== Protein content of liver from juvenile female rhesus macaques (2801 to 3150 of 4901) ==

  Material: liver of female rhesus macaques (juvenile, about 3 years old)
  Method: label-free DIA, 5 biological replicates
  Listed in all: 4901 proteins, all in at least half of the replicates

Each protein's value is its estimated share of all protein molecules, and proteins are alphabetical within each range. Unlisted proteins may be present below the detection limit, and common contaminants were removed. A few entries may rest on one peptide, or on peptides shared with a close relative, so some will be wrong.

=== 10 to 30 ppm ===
  A0A0H4LDP9 – Immunglobulin light chain variable region
  A0A1D5Q187
  A0A1D5Q4J7
  A0A1D5Q4P4
  A0A1D5Q5K4
  A0A1D5Q7M3
  A0A1D5Q909
  A0A1D5QEF1
  A0A1D5QJI1
  A0A1D5QJS5
  A0A1D5QKE3
  A0A1D5QKS3
  A0A1D5QMJ9
  A0A1D5QN08
  A0A1D5QNG0
  A0A1D5QQ90
  A0A1D5QWJ0
  A0A1D5QXS6
  A0A1D5QYT5
  A0A1D5R1C2
  A0A1D5R3L5
  A0A1D5R645
  A0A1D5R846
  A0A1D5R8N4
  A0A1D5R9A4
  A0A1D5RA11
  A0A1D5RAJ7
  A0A1D5RHL4
  A0A1D5RKZ4
  ABI1 – Abl interactor 1
  ACBD3 – Golgi resident protein GCP60
  ADISSP – Adipose-secreted signaling protein
  AIFM2 – Ferroptosis suppressor protein 1
  AKAP12 – A-kinase anchoring protein 12
  ALOXE3 – Arachidonate lipoxygenase 3
  APAF1 – Apoptotic protease-activating factor 1
  BOLA2 – BolA-like protein 2
  C1H1orf50 – Chromosome 1 C1orf50 homolog
  C1orf163 – Cytochrome c oxidase assembly factor 7
  C6 – Complement component C6
  CA8 – Carbonic anhydrase
  CAMK2G – calcium/calmodulin-dependent protein kinase
  CHCHD1 – Coiled-coil-helix-coiled-coil-helix domain containing 1
  CLASP2 – CLIP-associating protein 1
  COQ4 – Ubiquinone biosynthesis protein COQ4 homolog, mitochondrial
  CSK – Tyrosine-protein kinase
  DAB2 – DAB adaptor protein 2
  DAO – D-amino-acid oxidase
  DFFA – DNA fragmentation factor subunit alpha
  DRG1 – Developmentally-regulated GTP-binding protein 1
  EGK_01062 – Adenosylhomocysteinase
  EGK_02462 – Endoplasmic reticulum-Golgi intermediate compartment protein
  EGK_02524 – Tyrosine-protein kinase
  EGK_03001 – Cytokine receptor common subunit beta
  EGK_03985 – Transmembrane protein 43
  EGK_04922 – Secreted phosphoprotein 24
  EGK_06290 – RRM domain-containing protein
  EGK_10308 – procollagen galactosyltransferase
  EGK_10643 – Cytochrome P450
  EGK_10759 – Vasodilator-stimulated phosphoprotein
  EGK_11301 – N-alpha-acetyltransferase 50
  EGK_11631 – Hepatocyte growth factor-like protein
  EGK_16596 – Ceramide transfer protein
  EHD4 – EH domain containing 4
  ENAH – Protein enabled homolog
  ERMP1 – Endoplasmic reticulum metallopeptidase 1
  F6PJA1
  F6PV37
  F6Q1W7
  F6SMC2
  F6U188
  F6USU2
  F6WLR7
  F6YLF6
  F7ADC4
  F7CYP9
  F7EF31
  F7FG46 – Thioredoxin domain-containing protein 12
  F7FRI0
  F7GWU2
  F7H0R2
  F7H802
  F7HM20
  FAM114A2 – Protein FAM114A2
  FMR1 – Fragile X messenger ribonucleoprotein 1
  GBP6 – Guanylate binding protein family member 6
  GPS1 – COP9 signalosome complex subunit 1
  GRB2 – Growth factor receptor-bound protein 2
  HMGB3 – High mobility group protein B3
  ISG15 – Ubiquitin-like protein ISG15
  IYD – Iodotyrosine deiodinase 1
  LAMTOR3 – Ragulator complex protein LAMTOR3
  LGALS8 – Galectin
  LOC100427524 – Ficolin 2
  LOC722431 – Peptidase S1 domain-containing protein
  LRRC40 – Leucine-rich repeat-containing protein 40
  ME1 – Malic enzyme
  MISP – Mitotic spindle positioning
  MOCS3 – Adenylyltransferase and sulfurtransferase MOCS3
  MPDZ – Multiple PDZ domain crumbs cell polarity complex component
  MPP1 – 55 kDa erythrocyte membrane protein
  MRPL1 – Large ribosomal subunit protein uL1m
  MRPL15 – Large ribosomal subunit protein uL15m
  MRPS24 – Upregulator of cell proliferation
  MT1H – Metallothionein
  MYADM – Myeloid-associated differentiation marker
  MYLK2 – Myosin light chain kinase 2, skeletal/cardiac muscle
  NAGLU – Alpha-N-acetylglucosaminidase
  NCKAP1 – Nck-associated protein 1
  NECAP2 – NECAP endocytosis associated 2
  NECTIN2 – Nectin cell adhesion molecule 2
  NENF – Neudesin
  NFIC – Nuclear factor 1
  NIF3L1 – NIF3-like protein 1
  NUDT9 – ADP-ribose pyrophosphatase, mitochondrial
  OSBPL2 – Oxysterol-binding protein
  PATL1 – Protein PAT1 homolog 1
  PCYT1A – choline-phosphate cytidylyltransferase
  PITHD1 – PITH domain-containing protein 1
  PITRM1 – Presequence protease, mitochondrial
  PKN1 – Serine/threonine-protein kinase N1
  PLEKHA7 – Pleckstrin homology domain-containing family A member 7
  PPM1F – Protein phosphatase 1F
  PPP5C – Serine/threonine-protein phosphatase
  PRKAB2 – 5'-AMP-activated protein kinase subunit beta-2
  PRPF3 – U4/U6 small nuclear ribonucleoprotein Prp3
  PRRC2C – Proline rich coiled-coil 2C
  PTER – N-acetyltaurine hydrolase
  PTPRF – Receptor-type tyrosine-protein phosphatase F
  PUF60 – Poly(U)-binding-splicing factor PUF60
  RAA1 – Angiogenin
  RABIF – Guanine nucleotide exchange factor MSS4
  RAD54L2 – Helicase ARIP4
  RANGAP1 – Ran GTPase-activating protein 1
  RHOT2 – Mitochondrial Rho GTPase
  SCPEP1 – Carboxypeptidase
  SIRT5 – NAD-dependent protein deacylase sirtuin-5, mitochondrial
  SLC10A1 – Hepatic sodium/bile acid cotransporter
  SLC44A2 – Choline transporter-like protein
  SMAP1 – Succinate dehydrogenase complex assembly factor 4
  SNRPB2 – Small nuclear ribonucleoprotein polypeptide B2
  SSH3 – protein-serine/threonine phosphatase
  STRIP1 – Striatin-interacting protein 1
  TBC1D24 – N-acetylglucosamine-6-phosphate deacetylase
  THEM6 – Protein THEM6
  THTPA – Thiamine-triphosphatase
  THUMPD1 – THUMP domain-containing protein 1
  TIMM23 – Mitochondrial import inner membrane translocase subunit TIM23
  TNS2 – Tensin-2
  TRMT10C – tRNA methyltransferase 10 homolog C
  TSG101 – Tumor susceptibility 101
  TXN2 – Thioredoxin, mitochondrial
  UBA3 – NEDD8-activating enzyme E1 catalytic subunit
  UBA6 – Ubiquitin-like modifier-activating enzyme 6
  UCK1 – Uridine-cytidine kinase
  UFSP2 – Ufm1-specific protease 2
  URAD – 2-oxo-4-hydroxy-4-carboxy-5-ureidoimidazoline decarboxylase
  USP7 – Ubiquitin carboxyl-terminal hydrolase 7
  USP9X – ubiquitinyl hydrolase 1
  VPS4B – vesicle-fusing ATPase
  WARS2 – Tryptophan--tRNA ligase, mitochondrial
  XPA – XPA, DNA damage recognition and repair factor
  XRN1 – 5'-3' exoribonuclease 1

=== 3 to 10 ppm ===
  A0A1D5Q088
  A0A1D5Q2H6
  A0A1D5Q4G7
  A0A1D5Q699
  A0A1D5Q8U3
  A0A1D5QGF0
  A0A1D5QH28
  A0A1D5QKA9
  A0A1D5QR76
  A0A1D5QTK4
  A0A1D5QTY4
  A0A1D5QW16
  A0A1D5QYW4
  A0A1D5QZN6
  A0A1D5R6T2
  A0A1D5RAA7
  A0A1D5RCC5
  A0A1D5RD87
  A0A1D5RFA2
  A0A1D5RGK5
  A0A1D5RHG2
  A0A1D5RHY7
  A0A1D5RJ26
  A0A2Z4BXJ8 – Tumor necrosis factor receptor superfamily member 5
  ABCD1 – ATP binding cassette subfamily D member 1
  ACLY – ATP-citrate synthase
  ACSL4 – long-chain-fatty-acid--CoA ligase
  ADD3 – Gamma-adducin isoform a
  ADSS2 – Adenylosuccinate synthetase isozyme 2
  AMFR – E3 ubiquitin-protein ligase AMFR
  APOM – Apolipoprotein M
  ARPIN – Arpin
  ASB11 – Ankyrin repeat and SOCS box containing 11
  ATP6V1G1 – V-type proton ATPase subunit G
  BCL2L13 – Bcl-2-like protein 13
  C14H11orf68 – Basophilic leukemia-expressed protein Bles03
  C1R – Complement C1r subcomponent
  C2orf72 – Uncharacterized protein C2orf72
  CAPN5 – Calpain-5
  CCDC124 – Coiled-coil domain containing 124
  CCDC25 – Coiled-coil domain-containing protein 25
  CD2BP2 – CD2 cytoplasmic tail binding protein 2
  CD63 – Tetraspanin
  CHI3L1 – Chitinase-3-like protein 1
  CLPTM1L – Lipid scramblase CLPTM1L
  CNN1 – Calponin
  CRBN – Protein cereblon
  CRP – Pentraxin family member
  CSTF2 – Cleavage stimulation factor subunit 2
  CUL9 – Cullin 9
  CYP4V2 – Cytochrome P450 4V2
  DAAM2 – Dishevelled associated activator of morphosis 2
  DAG1 – Dystroglycan 1
  DTD2 – D-aminoacyl-tRNA deacylase 2
  ECPAS – Proteasome adapter and scaffold protein ECM29
  EFL1 – Elongation factor like GTPase 1
  EGK_02619 – Heat shock protein family A (Hsp70) member 12B
  EGK_02840 – Ig-like domain-containing protein
  EGK_02851 – Ig-like domain-containing protein
  EGK_09570 – Rho-associated protein kinase 1
  EGK_09942 – Perilipin-4
  EGK_10078 – Collagen alpha-3(V) chain
  EGK_12687 – Integrin alpha-L
  EGK_13124 – Mitochondrial inner membrane m-AAA protease component paraplegin
  EGK_14326 – Retinoic acid receptor responder protein 2
  EGK_14800 – High mobility group protein HMG-I/HMG-Y
  EGK_16071 – Nucleoside diphosphate-linked moiety X motif 6
  EGK_18054 – Importin N-terminal domain-containing protein
  EGK_19775 – hexokinase
  EGK_20226 – CD99 antigen
  ELMOD2 – ELMO domain containing 2
  EPM2A – EPM2A glucan phosphatase, laforin
  EPS8 – Epidermal growth factor receptor kinase substrate 8
  EXOC8 – Exocyst complex component 8
  EXOSC2 – Exosome complex component RRP4
  F6RYI5
  F6S235
  F6SHW5
  F6XAG6
  F6YRM1
  F7AHN7
  F7AQ89
  F7BZC6
  F7GI31
  F7GSN5
  F7HF51
  FABP3 – Fatty acid binding protein 3
  FAM98B – Family with sequence similarity 98 member B
  FCGRT – IgG receptor FcRn large subunit p51
  FERMT3 – FERM domain containing kindlin 3
  GADD45GIP1 – Large ribosomal subunit protein mL64
  GALNT2 – Polypeptide N-acetylgalactosaminyltransferase
  GATD1 – Glutamine amidotransferase-like class 1 domain-containing protein 1
  GBF1 – Golgi-specific brefeldin A-resistance guanine nucleotide exchange factor 1
  GNG5 – Guanine nucleotide-binding protein subunit gamma
  GRN – Progranulin
  GUK1 – Guanylate kinase
  H2AC12 – Histone H2A
  HCFC1 – Host cell factor 1
  HCLS1 – Hematopoietic lineage cell-specific protein
  HDHD2 – Haloacid dehalogenase-like hydrolase domain-containing protein 2
  HEXA – Beta-hexosaminidase
  HGS – Hepatocyte growth factor-regulated tyrosine kinase substrate
  HIP1R – Huntingtin-interacting protein 1-related protein
  HUWE1 – E3 ubiquitin-protein ligase HUWE1
  IL18 – Interleukin-18
  ITGA5 – Integrin alpha-5
  ITPA – Inosine triphosphate pyrophosphatase
  ITPK1 – Inositol-tetrakisphosphate 1-kinase
  KANSL1L – Long-chain specific acyl-CoA dehydrogenase, mitochondrial
  LETMD1 – LETM1 domain-containing protein 1 isoform 1
  LOC712294 – E3 ubiquitin-protein ligase HERC2
  LPP – LIM domain containing preferred translocation partner in lipoma
  LRBA – Lipopolysaccharide-responsive and beige-like anchor protein
  MAD1L1 – Mitotic spindle assembly checkpoint protein MAD1
  MBD3 – Cytochrome b-c1 complex subunit 10
  MFN1 – Mitofusin 1
  MGAT1 – Alpha-1,3-mannosyl-glycoprotein 2-beta-N-acetylglucosaminyltransferase
  MRPL20 – Large ribosomal subunit protein bL20m
  MRPL47 – Large ribosomal subunit protein uL29m
  MRPL49 – Large ribosomal subunit protein mL49
  MRPS25 – Small ribosomal subunit protein mS25
  MRPS31 – Small ribosomal subunit protein mS31
  MSH6 – DNA mismatch repair protein
  MTSS1 – MTSS I-BAR domain containing 1
  MX1 – Interferon-induced GTP-binding protein Mx1
  NDUFA1 – NADH dehydrogenase [ubiquinone] 1 alpha subcomplex subunit 1
  NDUFAF3 – NADH dehydrogenase [ubiquinone] 1 alpha subcomplex assembly factor 3
  NEU1 – Sialidase-1
  NMRK1 – Nicotinamide riboside kinase 1
  NT5C2 – Cytosolic purine 5'-nucleotidase
  NUP155 – Nuclear pore complex protein Nup155
  OARD1 – ADP-ribose glycohydrolase OARD1
  OIT3 – Oncoprotein-induced transcript 3 protein
  OXCT1 – Succinyl-CoA:3-ketoacid-coenzyme A transferase
  OXR1 – Oxidation resistance protein 1
  OXSM – 3-oxoacyl-[acyl-carrier-protein] synthase, mitochondrial
  PALM3 – Paralemmin 3
  PELO – Protein pelota homolog
  PHPT1 – 14 kDa phosphohistidine phosphatase
  PNKD – Probable thioesterase PNKD
  PNN – Pinin
  PROC – Vitamin K-dependent protein C
  PSMB8 – Proteasome subunit beta
  QKI – KH domain-containing RNA-binding protein QKI
  QPCTL – Glutaminyl-peptide cyclotransferase-like protein
  RBM10 – RNA binding motif protein 10
  RBM25 – RNA binding motif protein 25
  RFC3 – Replication factor C subunit 3
  RMDN2 – Regulator of microtubule dynamics protein 2
  RMND1 – Required for meiotic nuclear division 1 homolog
  RPRD1B – Regulation of nuclear pre-mRNA domain-containing protein
  RSL1D1 – Ribosomal L1 domain-containing protein 1
  RUSF1 – RUS family member 1
  SCYL1 – N-terminal kinase-like protein
  SDR39U1 – Short chain dehydrogenase/reductase family 39U member 1
  SDS – L-serine dehydratase/L-threonine deaminase
  SEC11C – Signal peptidase complex catalytic subunit SEC11
  SERPINB8 – Serpin B8 isoform a
  SERPIND1 – Heparin cofactor 2
  SF3A3 – Splicing factor 3A subunit 3
  SH3GLB1 – Endophilin-B1
  SHOC2 – Leucine-rich repeat protein SHOC-2
  SLC35F6 – Solute carrier family 35 member F6
  SMU1 – WD40 repeat-containing protein SMU1
  SNX18 – Sorting nexin 18
  SOD3 – Superoxide dismutase [Cu-Zn]
  SPATA20 – Spermatogenesis-associated protein 20
  SRR – Serine racemase
  SUMF2 – Sulfatase modifying factor 2
  SYNM – Synemin
  TCERG1 – Transcription elongation regulator 1
  TMEM258 – Dolichyl-diphosphooligosaccharide-protein glycosyltransferase subunit TMEM258
  TMEM38B – Transmembrane protein 38B
  TMEM70 – Transmembrane protein 70
  TNFAIP8L1 – Tumor necrosis factor alpha-induced protein 8-like protein 1
  TP53RK – non-specific serine/threonine protein kinase
  TRAPPC3 – Trafficking protein particle complex subunit
  TRIM21 – E3 ubiquitin-protein ligase TRIM21
  UBFD1 – Ubiquitin domain-containing protein UBFD1
  USP47 – Ubiquitin carboxyl-terminal hydrolase 47
  WBP11 – WW domain-binding protein 11
  WFS1 – Wolframin
  XPO1 – Exportin-1
  YIPF6 – Protein YIPF
  ZBED1 – Polyprenol dehydrogenase
  ZFP36L1 – mRNA decay activator protein ZFP36